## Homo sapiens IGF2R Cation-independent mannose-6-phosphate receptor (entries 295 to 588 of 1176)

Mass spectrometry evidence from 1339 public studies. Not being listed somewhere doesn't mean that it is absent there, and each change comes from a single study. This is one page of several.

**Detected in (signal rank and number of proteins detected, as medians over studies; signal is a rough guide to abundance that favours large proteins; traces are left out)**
MOLT-16 cells; no. 860 of 3400 (1 study)
neutrophils; no. 800 of 2900 (5 studies, 290 to 1800)
Merkel cell carcinoma xenograft tumor (Homo sapiens with Mus musculus); no. 1500 of 11000 (1 study)
JHOC-5 cells; no. 1200 of 6900 (2 studies, 750 to 1700)
T47D cells; no. 1000 of 4800 (7 studies, 450 to 3400)
liver endothelial cells; no. 1400 of 8400 (1 study)
ML-2 cells; no. 1200 of 5800 (1 study)
iPSC-derived endothelial cells; no. 1300 of 6700 (1 study)
NT2-D1 cells; no. 1100 of 4800 (1 study)
IMR-90 cells; no. 1300 of 7500 (1 study)
A549-ACE2 cells; no. 1200 of 5700 (3 studies, 490 to 1500)
SeAx cells; no. 910 of 3500 (1 study)
H226 cells; no. 870 of 3100 (1 study)
enteroids; no. 1200 of 6300 (1 study)
meibomian gland carcinoma cells; no. 950 of 3800 (1 study)
GP2d cells; no. 1200 of 6200 (1 study)
LGG275 astrocytoma cells; no. 1100 of 5300 (1 study)
HEK293A cells; no. 1000 of 4400 (1 study)
Caco-2 cells (Homo sapiens with Severe acute respiratory syndrome coronavirus 2); no. 1100 of 5100 (4 studies, 390 to 2000)
testicular peritubular cells; no. 790 of 2600 (2 studies, 540 to 1000)
CD34+ hematopoietic stem/progenitor cells; no. 1300 of 7000 (1 study)
THP-1 macrophages; no. 890 of 3200 (11 studies, middle half 480 to 1000)
vertebra bone marrow; no. 1200 of 5400 (1 study)
myoblasts; no. 830 of 2700 (2 studies, 740 to 920)
HFF-1 cells; no. 1100 of 4700 (4 studies, 190 to 1900)
articular chondrocytes; no. 1400 of 7200 (1 study)
MDA-MB-231 cells; no. 1100 of 4600 (36 studies, middle half 570 to 1500)
drain fluid; no. 620 of 1500 (1 study)
glioblastoma cells; no. 1300 of 6400 (5 studies, 350 to 2600)
MNT-1 cells; no. 1200 of 5800 (2 studies, 500 to 2000)
hCMEC/D3 cells; no. 1200 of 5500 (2 studies, 530 to 1900)
Flp-In T-REx 293 cells; no. 1500 of 8300 (1 study)
lung adenocarcinoma cells; no. 1400 of 7100 (2 studies, 560 to 2200)
adipose-derived stem cells; no. 910 of 3100 (1 study)
A549-ACE2 cells (Homo sapiens with Severe acute respiratory syndrome-related coronavirus); no. 1200 of 5700 (1 study)
lung endothelial cells; no. 1500 of 8500 (1 study)
Huh7 cells (Homo sapiens with Severe acute respiratory syndrome coronavirus 2); no. 1300 of 5900 (2 studies, 810 to 1700)
VL-17A cells; no. 1300 of 6100 (1 study)
prostate cancer organoids; no. 1400 of 7100 (1 study)
limbal epithelial stem cells; no. 1100 of 4100 (1 study)
sonicate fluid; no. 870 of 2700 (1 study)
A549-ACE2 cells (Homo sapiens with Severe acute respiratory syndrome coronavirus 2); no. 1300 of 5700 (3 studies, 480 to 1400)
CD8+ CAR-T cells; no. 1300 of 6400 (1 study)
colorectal cancer organoids; no. 1300 of 6200 (3 studies, 1000 to 1400)
intervertebral disc (Homo sapiens with Mycobacterium tuberculosis); no. 620 of 1400 (1 study)
AML cells; no. 1300 of 6000 (3 studies, 170 to 1800)
thoracic aorta; no. 1400 of 6800 (1 study)
myoblasts (Homo sapiens with Zika virus); no. 970 of 3300 (1 study)
SNU-387 cells; no. 1300 of 6300 (2 studies, 470 to 2200)
2102Ep cells; no. 960 of 3200 (1 study)
MOLT-4 cells; no. 1300 of 5600 (2 studies, 390 to 2100)
H460 cells; no. 1200 of 4800 (2 studies, 840 to 1500)
gingival epithelial cells; no. 570 of 1100 (1 study)
pancreatic islets; no. 1200 of 4700 (3 studies, 880 to 2200)
SK-MEL-2 cells; no. 1400 of 6600 (1 study)
sputum; no. 530 of 960 (1 study)
LS1034 cells; no. 1500 of 7900 (1 study)
K562 cells; no. 1300 of 5900 (24 studies, middle half 480 to 1600)
neuroepithelial stem cells; no. 980 of 3200 (1 study)
RPE1 cells; no. 1100 of 3800 (4 studies, 390 to 1700)
kidney cortex; no. 1200 of 4600 (2 studies, 680 to 1700)
bone marrow plasma cells; no. 1200 of 4400 (2 studies, 520 to 1800)
blood plasma; no. 450 of 670 (7 studies, 170 to 520)
WM-266-4 cells; no. 860 of 2500 (1 study)
neural progenitor cells; no. 1400 of 6500 (4 studies, 950 to 2500)
OCI cells; no. 940 of 2900 (1 study)
colon mucosa; no. 1100 of 4200 (3 studies, 1100 to 2000)
iPSC-derived macrophages; no. 1200 of 4500 (4 studies, 590 to 1500)
neural stem cell spheroids; no. 900 of 2600 (1 study)
AC16 cells; no. 1400 of 6500 (2 studies, 1300 to 1500)
ERα-CALUX cells; no. 1200 of 4700 (1 study)
KGN cells; no. 1100 of 4100 (3 studies, 1000 to 1600)
skin fibroblasts; no. 1100 of 4100 (9 studies, middle half 930 to 1900)
HEK293 cells; no. 1400 of 6000 (47 studies, middle half 760 to 1900)
carotid atherosclerotic plaque; no. 1200 of 4400 (1 study)
uterine fluid; no. 880 of 2400 (1 study)
HFF-1 cells (Homo sapiens with Monkeypox virus); no. 980 of 3000 (1 study)
kidney endothelial cells; no. 1600 of 8500 (1 study)
SEM cells; no. 1600 of 8100 (1 study)
iPSC-derived neurons; no. 1500 of 6800 (6 studies, 820 to 2000)
P12-ICHIKAWA cells; no. 1000 of 3300 (1 study)
WI-38 cells; no. 900 of 2500 (1 study)
NCH82 cells; no. 920 of 2600 (1 study)
urine; no. 800 of 2000 (7 studies, 520 to 1700)
MFM223 and MDA-MB-231 cells; no. 1500 of 6900 (1 study)
lung microvascular endothelial cells; no. 1200 of 4600 (1 study)
dermal fibroblasts; no. 1300 of 5300 (10 studies, middle half 1100 to 1600)
lung tumor; no. 1400 of 5700 (4 studies, 190 to 3400)
bronchial epithelial cells; no. 1200 of 4600 (2 studies, 840 to 1600)
OV231 cells; no. 1500 of 7200 (1 study)
lymphoma cell lines; no. 1700 of 9100 (1 study)
pancreatic cancer cells; no. 1400 of 6300 (3 studies, 160 to 2200)
anterior lens capsule; no. 1300 of 5500 (1 study)
DLD-1 cells; no. 1100 of 3800 (9 studies, middle half 820 to 1700)
ECRF24 cells; no. 1000 of 3300 (1 study)
CD8+ T cells; no. 840 of 2100 (2 studies, 340 to 1300)
thyroid; no. 800 of 1900 (1 study)
AMO-1 cells; no. 1100 of 3900 (2 studies, 1000 to 1300)
pluripotent stem cells; no. 1400 of 5600 (1 study)
NCI-H838 cells; no. 1000 of 3100 (1 study)
MEG-01 cells; no. 1600 of 7300 (2 studies, 1000 to 2100)
circulating osteoprogenitor cells; no. 990 of 2900 (1 study)
metastatic pancreatic ductal adenocarcinoma tumor; no. 1600 of 7000 (1 study)
ReN-derived astrocytes; no. 900 of 2300 (1 study)
ovarian tumor; no. 1600 of 7300 (3 studies, 1000 to 2700)
HBEC3-KT cells; no. 1300 of 4600 (1 study)
MM.1S cells; no. 1400 of 5600 (8 studies, middle half 610 to 1800)
pancreatic tumor; no. 1600 of 7600 (3 studies, 1200 to 1700)
liver metastasis; no. 1600 of 7000 (1 study)
PNT1A cells; no. 1400 of 5300 (1 study)
HPDE cells; no. 950 of 2500 (1 study)
temporal artery; no. 1200 of 4200 (1 study)
LX-2 cells; no. 1600 of 7300 (2 studies, 1400 to 1900)
microglia; no. 1600 of 7200 (1 study)
Caki-1 cells; no. 1000 of 2800 (2 studies, 770 to 1200)
lung; no. 1300 of 4700 (7 studies, 450 to 2800)
meningioma; no. 880 of 2100 (1 study)
SW620 cells; no. 1500 of 6500 (5 studies, 520 to 2200)
HUVEC; no. 1500 of 6500 (5 studies, 1000 to 2900)
A549 cells (Homo sapiens with Influenza B virus); no. 1400 of 5300 (1 study)
A549 cells (Homo sapiens with Severe acute respiratory syndrome coronavirus 2); no. 1400 of 5200 (2 studies, 900 to 1900)
brain endothelial cells; no. 1800 of 8500 (1 study)
OKF6/TERT1 cells; no. 1200 of 4100 (1 study)
iPSC-derived cardiomyocytes; no. 1300 of 4600 (8 studies, middle half 820 to 1800)
HaCaT cells; no. 1800 of 8400 (3 studies, 1600 to 2800)
cerebrospinal fluid; no. 680 of 1200 (7 studies, 350 to 1100)
HEK293T cells; no. 1400 of 5500 (42 studies, middle half 920 to 2100)
glioblastoma stem cells; no. 1100 of 2900 (2 studies, 790 to 1300)
143B cells; no. 1300 of 4500 (1 study)
EBC-1 cells; no. 1400 of 5000 (2 studies, 630 to 2100)
iPSC-derived skeletal muscle cells; no. 670 of 1200 (1 study)
iPSC-derived microglia; no. 1400 of 4800 (4 studies, 520 to 1700)
PC-3 cells; no. 1500 of 5800 (10 studies, middle half 960 to 1700)
monocyte-derived dendritic cells; no. 910 of 2100 (1 study)
acute myeloid leukemia cells; no. 1300 of 4300 (1 study)
cardiac microtissue; no. 1100 of 3300 (1 study)
HEL92.1.7 cells; no. 1500 of 5800 (1 study)
esophagus; no. 1500 of 5800 (3 studies, 850 to 2100)
epidermal keratinocytes; no. 1200 of 3400 (2 studies, 270 to 2100)
HPAF-II cells; no. 1400 of 4900 (1 study)
synovial fibroblasts; no. 1300 of 4100 (2 studies, 1100 to 1400)
CuFi-5 cells; no. 1200 of 3700 (1 study)
MelJuSo cells; no. 1400 of 5000 (2 studies, 930 to 1900)
occipital artery; no. 1300 of 4200 (1 study)
SK-N-SH cells; no. 1200 of 3300 (1 study)
intestinal epithelial cell monolayers; no. 1500 of 5500 (1 study)
Expi293F cells; no. 1200 of 3400 (1 study)
brown adipocytes; no. 1100 of 3100 (1 study)
A549 cells (Homo sapiens with Human adenovirus C serotype 5); no. 1500 of 5600 (1 study)
MV4-11 cells; no. 1600 of 6300 (6 studies, 660 to 2000)
pelvis; no. 1500 of 5400 (1 study)
786-O cells; no. 890 of 1900 (2 studies, 820 to 970)
SU-DIPGXIII cells; no. 1100 of 2600 (1 study)
SUM159PT cells; no. 1500 of 5600 (5 studies, 240 to 2800)
HD-MB03 cells; no. 1400 of 4300 (2 studies, 730 to 2000)
RMG-1 cells; no. 1000 of 2500 (1 study)
3D intestinal model (Homo sapiens with Entamoeba histolytica); no. 730 of 1200 (1 study)
RKO cells; no. 1600 of 5900 (7 studies, 350 to 2400)
skull; no. 1400 of 4200 (2 studies, 770 to 2000)
bile duct; no. 1400 of 4600 (1 study)
ES-2 cells; no. 1500 of 4800 (1 study)
SK-BR-3 cells; no. 1600 of 5600 (3 studies, 450 to 1700)
NCI-H2030 cells; no. 1600 of 5600 (2 studies, 1100 to 2100)
HAP1 cells; no. 1800 of 7000 (12 studies, middle half 930 to 2200)
melanoma; no. 1800 of 7300 (3 studies, 850 to 2100)
amniotic fluid cells; no. 1000 of 2200 (2 studies, 860 to 1100)
prostate cancer cells; no. 1400 of 4500 (4 studies, 180 to 2200)
HCT-15 cells; no. 1600 of 5900 (2 studies)
CD4+ T cells; no. 1900 of 7700 (2 studies, 1400 to 2300)
keratinocytes; no. 1400 of 4100 (6 studies, 790 to 2600)
right atrium; no. 1500 of 5200 (2 studies, 1400 to 1700)
nasal mucosa; no. 1300 of 4000 (1 study)
OVCAR-8 cells; no. 1700 of 6300 (2 studies, 370 to 3000)
pancreas; no. 1700 of 6200 (3 studies, 1500 to 3200)
JeKo-1 cells; no. 1600 of 5500 (1 study)
thyroid gland; no. 1400 of 4100 (2 studies, 1100 to 1700)
Kasumi-1 cells; no. 1400 of 4500 (3 studies, 1300 to 2900)
NCI-H1650 cells; no. 1200 of 3300 (1 study)
BeWo b30 cells; no. 1400 of 4000 (1 study)
HT-1080 cells; no. 1500 of 5000 (5 studies, 260 to 2000)
colon goblet cells; no. 1800 of 6800 (1 study)
LPS141 cells; no. 1800 of 6600 (1 study)
SW1463 cells; no. 2000 of 8600 (1 study)
prostate tumor xenograft; no. 840 of 1500 (1 study)
adrenal gland; no. 1700 of 6300 (3 studies, 1400 to 4900)
left atrium; no. 1600 of 5300 (1 study)
H4 neuroglioma cells; no. 1300 of 3500 (1 study)
lymphoblastoid cells; no. 1300 of 3600 (2 studies, 930 to 1700)
intermediate monocytes; no. 1400 of 4100 (1 study)
HUVEC-CS cells; no. 1700 of 5900 (1 study)
A375 cells; no. 1700 of 6000 (13 studies, middle half 930 to 2200)
HFF cells infected with parasites (Toxoplasma gondii with Homo sapiens); no. 1400 of 4000 (1 study)
OE33 cells; no. 1500 of 4600 (2 studies, 1300 to 1700)
BLM cells; no. 2000 of 7700 (1 study)
HaCaT cells (Homo sapiens with Human alphaherpesvirus 1); no. 1700 of 5800 (1 study)
coronary artery smooth muscle cells; no. 1400 of 3600 (2 studies, 1300 to 1400)
pelvis bone marrow; no. 1700 of 5500 (1 study)
coronary artery endothelial cells; no. 1600 of 4700 (3 studies, 1000 to 1800)
interventricular septum; no. 1700 of 5400 (1 study)
heart left ventricle; no. 1500 of 4300 (4 studies, 670 to 2100)
bone marrow mesenchymal stromal cells; no. 1600 of 4800 (2 studies, 1300 to 1900)
A2780 cells; no. 1800 of 6100 (4 studies, 1000 to 2000)
dermal microvascular endothelial cells; no. 1900 of 6700 (2 studies, 1300 to 2400)
ChiPS4 cells; no. 1400 of 3900 (1 study)
craniopharyngioma; no. 1400 of 3600 (1 study)
TEX cells; no. 1900 of 6800 (1 study)
white matter; no. 1900 of 6900 (1 study)
SCaBER cells; no. 1700 of 5400 (1 study)
colon; no. 1500 of 4400 (5 studies, 140 to 1800)
MUTZ-3 cells; no. 1500 of 4200 (1 study)
cortical organoids; no. 1600 of 4900 (3 studies, 1100 to 2700)
A431 cells; no. 2100 of 7900 (3 studies, 970 to 2200)
H441 cells; no. 2000 of 7600 (3 studies, 1500 to 3100)
brain microvascular endothelial cells; no. 1600 of 4900 (5 studies, 890 to 3700)
22Rv1 cells; no. 1800 of 5600 (6 studies, 630 to 2900)
SK-N-SH cells (Homo sapiens with Japanese encephalitis virus); no. 1300 of 3200 (1 study)
epithelial cells; no. 1300 of 2900 (1 study)
MCF-7 cells; no. 1700 of 5400 (24 studies, middle half 1100 to 2400)
MCF7-TR cells; no. 840 of 1300 (1 study)
vertebra; no. 1800 of 5700 (1 study)
prefrontal cortex; no. 2200 of 8500 (1 study)
SK-HEP-1 cells; no. 1400 of 3600 (1 study)
HMC3 cells; no. 2100 of 8100 (2 studies, 1500 to 2800)
Burkitt lymphoma tumor; no. 1700 of 4900 (1 study)
PC-3 and PC-3M cells; no. 1200 of 2600 (1 study)
visceral adipose tissue; no. 1200 of 2500 (1 study)
SK-N-SH cells (Homo sapiens with West Nile virus); no. 1400 of 3200 (1 study)
skull bone marrow; no. 1600 of 4300 (1 study)
T cells; no. 1500 of 3900 (6 studies, 1000 to 2600)
Huh1 cells; no. 1900 of 5900 (2 studies, 580 to 3100)
mature monocyte-derived dendritic cells (Homo sapiens with human herpesvirus 1); no. 1500 of 3800 (1 study)
patient-derived tumoroids; no. 2000 of 6600 (1 study)
bile; no. 1100 of 2000 (2 studies)
MCF10A cells; no. 2000 of 6300 (7 studies, 510 to 2600)
tear fluid; no. 1100 of 2100 (2 studies, 960 to 1300)
OVCAR-3 cells; no. 2300 of 8700 (2 studies, 2000 to 2600)
intestinal organoid monolayers (Homo sapiens with microbial community); no. 2000 of 6300 (1 study)
T-REx-293 cells; no. 2100 of 7100 (2 studies, 1300 to 2900)
MAST109 cells; no. 2300 of 8700 (1 study)
OCI-AML5 cells; no. 1900 of 5900 (1 study)
left ventricle; no. 1800 of 5000 (5 studies, 790 to 2900)
urothelial tumoroids; no. 1500 of 3800 (1 study)
NBL-S cells; no. 1600 of 3900 (1 study)
IGROV1 cells; no. 1800 of 5200 (1 study)
NCI-H1975 cells; no. 1800 of 5500 (2 studies, 1700 to 2000)
cardiac fibroblasts; no. 1400 of 3200 (2 studies, 940 to 1900)
iPSC-derived cortical neurons; no. 1800 of 5500 (2 studies, 900 to 2800)
A549 cells (Homo sapiens with Influenza A virus); no. 2100 of 7100 (4 studies, 490 to 3000)
kidney; no. 1600 of 3900 (5 studies, 1300 to 1800)
bronchoalveolar lavage fluid; no. 1100 of 2000 (3 studies, 240 to 1600)
HCA2 fibroblasts; no. 1100 of 2000 (1 study)
OMM2.5 cells; no. 1500 of 3400 (1 study)
mature monocyte-derived dendritic cells (Homo sapiens with human herpesvirus 2); no. 1600 of 3800 (1 study)
kidney tubules; no. 1800 of 5000 (1 study)
NUGC-4 cells; no. 1200 of 2300 (1 study)
Capan-2 cells; no. 1800 of 4900 (1 study)
diffuse intrinsic pontine glioma cells; no. 1600 of 3800 (1 study)
BE(2)-C cells; no. 1900 of 5400 (2 studies, 1800 to 2000)
C-28/I2 cells; no. 1600 of 3800 (1 study)
HepaRG cells; no. 1200 of 2300 (2 studies, 960 to 1500)
LUHMES cells; no. 1800 of 4700 (2 studies, 1300 to 2300)
HT-29 cells; no. 2400 of 8300 (4 studies, 200 to 3100)
internal thoracic artery endothelial cells; no. 1400 of 3000 (1 study)
skin mast cells; no. 1400 of 2900 (1 study)
colorectal tumor; no. 1700 of 4000 (5 studies, 1500 to 1900)
pancreatic stroma; no. 1900 of 5300 (1 study)
AsPC-1 cells; no. 1700 of 4000 (3 studies, 880 to 2200)
stem cell-derived islets; no. 1800 of 4700 (1 study)
PSN1 cells; no. 2500 of 8900 (1 study)
heart; no. 1800 of 4200 (3 studies, 1800 to 2400)
gingival crevicular fluid (Homo sapiens with microbial community); no. 1300 of 2500 (1 study)
telencephalic organoids; no. 2100 of 5900 (1 study)
OMM2.3 cells; no. 1600 of 3300 (1 study)
hepatocytes; no. 1700 of 4100 (5 studies, 1000 to 2500)
breast tumor; no. 1800 of 4400 (6 studies, 1400 to 2300)
RT-112 cells; no. 1400 of 2600 (1 study)
BT-474 cells; no. 2100 of 5800 (4 studies, 630 to 3300)
glioblastoma primary cells; no. 1500 of 3200 (1 study)
metastatic tumor; no. 1200 of 2100 (1 study)
liver; no. 1900 of 4900 (15 studies, middle half 1600 to 2600)
mature monocyte-derived dendritic cells; no. 1700 of 3800 (1 study)
Mast97 cells; no. 2600 of 8700 (1 study)
SK-N-BE(2) cells; no. 2200 of 6600 (2 studies, 1000 to 3500)
oral squamous cell carcinoma; no. 1900 of 4600 (1 study)
mammary epithelial and breast cancer cell lines; no. 1800 of 4300 (1 study)
monocyte-derived mature dendritic cells (Homo sapiens with Human alphaherpesvirus 2); no. 1700 of 3900 (1 study)
RCC4 cells; no. 2200 of 6300 (1 study)
AGS cells; no. 2000 of 5300 (3 studies, 1800 to 2900)
tonsil; no. 2000 of 5000 (1 study)
cardiac organoids; no. 1800 of 3900 (1 study)
LP-1 cells; no. 2500 of 8100 (1 study)
OV81.2 cells; no. 2400 of 7200 (1 study)
monocytes; no. 1500 of 3000 (3 studies, 1200 to 2000)
RPMI-8226 cells; no. 2200 of 6200 (2 studies, 980 to 3500)